Effect of an MRG-domain mutation on FLAG-MRG15 co-purifying proteins in unirradiated human U2OS cells

The C-terminal MRG domain of MRG15 (MORF4L1) mediates its binding to partner proteins, while the N-terminal chromodomain reads methylated histones. FLAG-tagged MRG15 carrying a mutated MRG domain was compared with wild-type FLAG-MRG15, both expressed in U2OS cells without UV irradiation. Both were purified on anti-FLAG resin and eluted with FLAG peptide.

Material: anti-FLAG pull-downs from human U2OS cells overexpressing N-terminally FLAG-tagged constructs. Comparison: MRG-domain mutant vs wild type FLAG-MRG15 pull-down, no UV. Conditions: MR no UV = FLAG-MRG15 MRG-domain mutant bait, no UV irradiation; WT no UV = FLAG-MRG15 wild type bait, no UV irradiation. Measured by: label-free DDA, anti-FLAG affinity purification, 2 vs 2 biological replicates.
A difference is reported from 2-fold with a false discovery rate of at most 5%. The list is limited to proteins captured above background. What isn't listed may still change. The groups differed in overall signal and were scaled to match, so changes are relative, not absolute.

Of 1243 proteins compared, none was higher and 3 lower in “MR no UV” than in “WT no UV”.

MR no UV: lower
HTATSF1 [O43719]: 84-fold, 2/2 agree; MRFAP1 [Q9Y605]: 72-fold, 2/2 agree; DCAF8L2 [P0C7V8]: 18-fold, 2/2 agree.

MRFAP1 is a known partner that binds MRG15 through the MRG domain, so its loss from the mutant pull-down fits the mutation. Overall yield was lower with the mutant bait, so weaker reductions in other partners may not have reached significance.